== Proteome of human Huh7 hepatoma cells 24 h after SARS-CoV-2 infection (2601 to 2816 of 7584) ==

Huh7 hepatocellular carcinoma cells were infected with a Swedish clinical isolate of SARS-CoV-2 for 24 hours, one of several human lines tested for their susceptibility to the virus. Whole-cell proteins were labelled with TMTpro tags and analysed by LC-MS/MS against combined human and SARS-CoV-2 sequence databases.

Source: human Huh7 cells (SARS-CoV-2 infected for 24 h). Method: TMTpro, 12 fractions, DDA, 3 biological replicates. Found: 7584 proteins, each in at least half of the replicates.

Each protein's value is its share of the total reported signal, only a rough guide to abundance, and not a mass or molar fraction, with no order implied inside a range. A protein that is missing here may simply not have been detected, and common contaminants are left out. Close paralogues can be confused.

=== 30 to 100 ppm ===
AARSD1
AASDHPPT
ABCF3
ABHD16A
ACSS2
AGPAT2
AKR7A2
ALDOC
ALKBH5
ANKHD1
ARIH1
ARSL
AS3MT
ATRX
BCAP29
BCS1L
BLVRA
BOLA3
C1D
CD7
CDC42EP1
CDH17
CDK4
CEP350
CHCHD4
CHD2
CHMP5
CHUK
CIRBP
CLCN7
CLTB
CMSS1
CMTR1
CNNM3
COG6
COX14
CPSF4
CYP27A1
DDAH1
DDI2
DERL1
DGAT1
DHTKD1
DIP2B
DNAJC16
DNPEP
DPP9
DUSP3
DYNLRB1
EFHD2
EHMT2
EIF2B2
EIF2B5
EIF4A2
ELOVL1
ELP2
ELP3
EMD
EPS15L1
ERC1
ERCC3
EXOSC1
EXOSC3
FADS1
FIS1
FNTA
FXR2
GABARAP
GABARAPL2
GALE
GALK1
GGCT
GOLGA5
GRK2
GTF2F1
GTPBP10
H1-3
H1-4
HGH1
HLTF
ISG20L2
ITGA5
KIF14
KIF15
KPNA4
KRR1
LEO1
LPCAT3
LSM14B
LTV1
LYPLA1
M6PR
MACROH2A2
MAP2K2
MAP4K4
MAPRE2
MED23
MICU1
MPHOSPH6
MPI
MRPL16
MRPL17
MRPL38
MRPS12
MRPS17
MRPS25
MSH3
MSI2
MTIF2
MTO1
MYG1
NCAPG2
NDUFB11
NDUFS4
NDUFS7
NHLRC2
NIF3L1
NPM3
NRP1
NT5DC3
NUDT9
ODR4
OXSM
PAIP1
PALLD
PCCA
PDK3
PITPNA
PLCG1
PM20D2
PMVK
PNPO
POGLUT3
POLR2L
PPIL2
PPIL4
PPP4C
PRKACA
PROS1
PSME3IP1
PSMF1
PTTG1IP
PUM1
RAB11FIP1
RAB34
RAD18
RBPJ
RCC1L
RDH14
RER1
RIC8A
RPS27
RTF2
RTN4IP1
SCML2
SCRN1
SCYL1
SDE2
SH3BGRL3
SKIC2
SLC25A18
SLC25A22
SLC25A6
SLC35A4
SLC38A1
SLC4A1AP
SMAD4
SNRPE
SNX1
SNX12
SPATS2
STK24
STUB1
STX4
SUGP1
SULT1A1
SYNE2
TATDN1
TBC1D13
TELO2
TERF2IP
THNSL1
THOC7
TIA1
TIMM9
TKFC
TMED5
TMEM147
TMEM14C
TMEM201
TMEM38B
TMX3
TOMM22
TOPBP1
TP53
TPD52
TRMT1
TUBA1A
TXNDC9
TXNL4A
UBE2C
UBE2S
UCHL3
USP36
UTP23
VARS2
VPS45
WDR26
WDR74
YES1
YJU2
ZC3HC1
ZCCHC8
ZDHHC5
ZNF687
ZPR1